Homo sapiens MTRR (Methionine synthase reductase) (entries 1 to 152 of 304)

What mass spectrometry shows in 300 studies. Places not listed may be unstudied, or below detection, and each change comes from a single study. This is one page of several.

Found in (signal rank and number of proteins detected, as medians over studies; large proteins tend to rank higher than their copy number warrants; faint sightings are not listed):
- blastocyst — #560 of 5800 (1 study)
- mammary xenograft tumor (Homo sapiens with Mus musculus) — #1400 of 8100 (1 study)
- LM3 cells — #1400 of 5300 (1 study)
- saliva — #640 of 1000 (1 study)
- LNCaP AI cells — #1700 of 6700 (1 study)
- MFM223 and MDA-MB-231 cells — #1700 of 6900 (1 study)
- cultured breast cell line — #1900 of 6900 (1 study)
- iPSC-derived neural stem cells (Homo sapiens with Zika virus) — #880 of 1500 (1 study)
- testis — #1200 of 2000 (1 study)
- JJN-3 cells — #2400 of 8400 (1 study)
- iPSC-derived neural stem cells — #1000 of 1500 (1 study)
- A431 cells — #2500 of 7900 (1 study)
- UM-UC-3 cells — #2100 of 5200 (1 study)
- WPMY-1 cells — #1600 of 3100 (1 study)
- SK-MEL-28 cells — #3100 of 11000 (1 study)
- H4 neuroglioma cells — #1800 of 3500 (1 study)
- soleus muscle — #2300 of 5800 (1 study)
- AML cells — #2400 of 6200 (2 studies, 1700 to 3100)
- MD55A3 cells — #2700 of 7700 (1 study)
- EGI-1 cells — #2400 of 5800 (1 study)
- MRC-5 cells (Homo sapiens with Simian adenovirus Y25 with Severe acute respiratory syndrome coronavirus 2) — #2500 of 5900 (1 study)
- HUVEC-CS cells — #2500 of 5900 (1 study)
- SCaBER cells — #2400 of 5400 (1 study)
- T-REx-293 cells — #3100 of 8900 (1 study)
- NCI-H1975 cells — #3000 of 7900 (1 study)
- Flp-In 293 cells — #3000 of 7700 (1 study)
- MRC-5 cells — #2700 of 5900 (1 study)
- WM239A cells — #3000 of 7200 (1 study)
- U2OS cells — #3100 of 7500 (8 studies, middle half 2500 to 3900)
- head and neck squamous cell carcinoma tumor — #3400 of 9200 (1 study)
- cultured cancer cells — #3300 of 8300 (1 study)
- MCF10A cells — #3100 of 7400 (3 studies, 2700 to 6200)
- LM2 cells — #3100 of 7400 (1 study)
- melanoma — #3100 of 7400 (2 studies, 2700 to 3500)
- OCI-AML3 cells — #2700 of 5200 (2 studies, 2200 to 3100)
- Hs 578T cells — #2800 of 5500 (1 study)
- HEK293 Flp-In cells — #3500 of 8400 (1 study)
- SK-MEL-147 cells — #3400 of 8000 (1 study)
- bladder cancer cell lines — #2600 of 4900 (1 study)
- MIA PaCa-2 cells — #3100 of 6500 (4 studies, 640 to 4300)
- HL-60 cells — #3000 of 5700 (3 studies, 2900 to 4000)
- liver — #3400 of 7500 (2 studies, 2000 to 4800)
- MDA-MB-231 cells — #3200 of 6500 (10 studies, middle half 2500 to 3700)
- HMy2.C1R cells — #3500 of 7700 (1 study)
- BT-549 cells — #3500 of 7500 (1 study)
- SNU-C5 cells (Homo sapiens with Escherichia coli) — #3800 of 9100 (1 study)
- SW480 and SW620 cells — #2400 of 3700 (1 study)
- NCI-H929 cells — #3800 of 8500 (1 study)
- SUM159PT cells — #3100 of 6000 (4 studies, 2400 to 4000)
- mammary epithelial and breast cancer cell lines — #2700 of 4300 (1 study)
- K029A cells — #3300 of 6600 (1 study)
- 1321N1 cells — #4300 of 11000 (1 study)
- iPSC-derived microglia — #3300 of 6500 (1 study)
- HPAC cells — #3200 of 6100 (1 study)
- glioblastoma cells — #3500 of 7200 (1 study)
- VL-17A cells — #3300 of 6100 (1 study)
- PLB-985 cells — #3300 of 5900 (1 study)
- SW480 cells — #3800 of 7900 (5 studies, 2800 to 5100)
- SNU-C5 cells — #3800 of 8000 (1 study)
- A375 cells — #3800 of 8000 (3 studies, 3500 to 4100)
- K562 cells — #3700 of 7300 (13 studies, middle half 2600 to 4600)
- SW620 cells — #3600 of 6800 (3 studies, 3000 to 3900)
- HaCaT cells (Homo sapiens with Human alphaherpesvirus 1) — #3300 of 5800 (1 study)
- HEK293T cells — #3700 of 7200 (17 studies, middle half 3200 to 4000)
- Ramos cells — #3000 of 4600 (2 studies, 1600 to 4300)
- OV81.2 cells — #3700 of 7200 (1 study)
- lymphoma cell lines — #4200 of 9100 (1 study)
- U-87 MG cells — #3800 of 7400 (1 study)
- NCI-H2030 cells — #4000 of 7900 (1 study)
- T cells — #3000 of 4400 (1 study)
- RC-K8 cells — #3900 of 7800 (1 study)
- Huh7 cells (Homo sapiens with SARS coronavirus) — #3600 of 6500 (1 study)
- RKO cells — #3800 of 7300 (3 studies, 3300 to 4600)
- HT-1080 cells — #3200 of 5000 (5 studies, 1300 to 3800)
- MM6 cells — #3500 of 5900 (1 study)
- GAMG cells — #3800 of 7000 (2 studies, 3500 to 4000)
- LP-1 cells — #4100 of 8100 (1 study)
- cerebral organoids — #3500 of 6100 (1 study)
- PL-21 cells — #3400 of 5700 (1 study)
- renal proximal tubular epithelial cells (Homo sapiens with BK polyomavirus) — #3900 of 7500 (1 study)
- 1BR3-hTERT cells — #3900 of 7400 (1 study)
- hTERT RPE-1 cells — #4000 of 7800 (2 studies, 3200 to 4800)
- BLM cells — #4000 of 7700 (1 study)
- PSN1 cells — #4300 of 8900 (1 study)
- LX-2 cells — #3900 of 7300 (2 studies, 3800 to 4000)
- renal proximal tubular epithelial cells — #4000 of 7500 (1 study)
- A549 cells (Homo sapiens with Simian adenovirus Y25 with Severe acute respiratory syndrome coronavirus 2) — #3700 of 6400 (1 study)
- BT-20 cells — #4200 of 8100 (1 study)
- Huh7 cells (Homo sapiens with Severe acute respiratory syndrome coronavirus 2) — #4000 of 7600 (1 study)
- NCI-H1568 cells — #3900 of 7200 (1 study)
- HEK293 cells — #3900 of 7200 (17 studies, middle half 2600 to 4300)
- DU145 cells — #3700 of 6200 (2 studies, 3400 to 3900)
- MEL202 R625G-DEG cells — #4200 of 7900 (1 study)
- HCT116 cells — #4000 of 7300 (6 studies, 3500 to 4900)
- PANC-1 cells — #4000 of 7200 (4 studies, 3300 to 4600)
- HMC3 cells — #4200 of 8200 (1 study)
- HPNE cells — #3300 of 4900 (1 study)
- LPS141 cells — #3800 of 6600 (1 study)
- MelJuSo cells — #3900 of 6700 (1 study)
- Flp-In T-REx 293 cells — #4400 of 8300 (1 study)
- articular chondrocytes — #4100 of 7200 (1 study)
- giant cell tumor of bone cells — #4000 of 7000 (1 study)
- OECM-1 cells — #3900 of 6700 (1 study)
- 22Rv1 cells — #3800 of 6200 (2 studies, 2600 to 5000)
- U-937 cells — #3700 of 5800 (3 studies, 3000 to 4300)
- bone marrow mesenchymal stem cells — #4100 of 7100 (1 study)
- 2-cell embryo — #3800 of 6100 (1 study)
- A549 cells — #4400 of 8000 (9 studies, middle half 3700 to 5100)
- HFFF-TERT fibroblasts (Homo sapiens with human cytomegalovirus) — #3700 of 5800 (1 study)
- ovarian clear cell carcinoma cells — #3800 of 6100 (1 study)
- Huh7 cells — #4400 of 7900 (6 studies, 2200 to 5600)
- cancer cell lines — #4100 of 6900 (2 studies, 3700 to 4500)
- QBI-293 cells — #4100 of 7000 (1 study)
- fibroblasts (Homo sapiens with Murine respirovirus) — #4200 of 7300 (1 study)
- white matter — #4100 of 6900 (1 study)
- 293T cells (Homo sapiens with Severe acute respiratory syndrome coronavirus 2) — #4300 of 7600 (1 study)
- Mono-Mac-6 cells — #3900 of 6000 (1 study)
- TEX cells — #4100 of 6800 (1 study)
- HAP1 cells — #4200 of 7200 (7 studies, 3400 to 5800)
- 293T cells — #4400 of 7600 (1 study)
- fibroblasts (Homo sapiens with human cytomegalovirus) — #4100 of 6600 (1 study)
- osteosarcoma cells — #4200 of 7100 (1 study)
- fibroblasts — #4300 of 7300 (1 study)
- MDA-MB-231-LM2 cells — #3800 of 5600 (1 study)
- T-ALL cells — #4400 of 7500 (1 study)
- U1 cells (Homo sapiens with Human immunodeficiency virus 1) — #4100 of 6400 (1 study)
- embryoid bodies — #5000 of 9500 (1 study)
- A549-ACE2 cells (Homo sapiens with Severe acute respiratory syndrome coronavirus 2) — #3900 of 5700 (2 studies, 3500 to 4200)
- HFFF2 cells (Homo sapiens with Human betaherpesvirus 5) — #4200 of 6800 (1 study)
- Jurkat cells — #4500 of 7600 (6 studies, 3900 to 5800)
- foreskin fibroblasts — #4300 of 7200 (1 study)
- MM.1S cells — #4300 of 7000 (3 studies, 4100 to 4300)
- mesenchymal stem cells — #4300 of 7200 (2 studies, 3900 to 4800)
- Huh7 cells (Homo sapiens with MERS coronavirus) — #4300 of 6900 (1 study)
- SK-MEL-2 cells — #4600 of 8000 (1 study)
- SNU-423 cells — #4200 of 6600 (1 study)
- embryonic stem cells — #5000 of 9300 (2 studies, 3900 to 6000)
- MDA-MB-468 cells — #4900 of 8800 (2 studies, 4000 to 5700)
- CD8+ CAR-T cells — #4200 of 6400 (1 study)
- HaCaT cells — #4800 of 8400 (3 studies, 3400 to 6400)
- VCaP cells — #4100 of 6300 (2 studies, 3700 to 4500)
- dermal fibroblasts — #4400 of 7100 (2 studies, 3900 to 5000)
- osteoblasts — #4400 of 7100 (1 study)
- SW1463 cells — #4900 of 8600 (1 study)
- H1299 cells — #4600 of 7500 (2 studies, 4100 to 5000)
- THP-1 cells — #4200 of 6300 (4 studies, 2100 to 4300)
- SIG-M5 cells — #4000 of 5800 (1 study)
- NALM-6 cells — #4800 of 8100 (1 study)
- kidney tubular epithelial cells — #5100 of 9200 (1 study)
- MOLM-13 cells — #4600 of 7600 (2 studies, 4000 to 5300)
- THP-1 macrophages — #4500 of 7100 (1 study)
- OVCAR-8 cells — #4300 of 6600 (1 study)